Title: hdac8 Histone deacetylase 8, Danio rerio

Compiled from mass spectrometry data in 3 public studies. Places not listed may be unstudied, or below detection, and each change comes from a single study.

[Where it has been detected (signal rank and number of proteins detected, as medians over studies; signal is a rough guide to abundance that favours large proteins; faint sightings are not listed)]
- ventricle; rank 1000 of 5000 (1 study)
- atrium; rank 1400 of 5300 (1 study)
- larval trunk; rank 2700 of 5700 (1 study)
- PAC2 cells; rank 3100 of 6400 (1 study)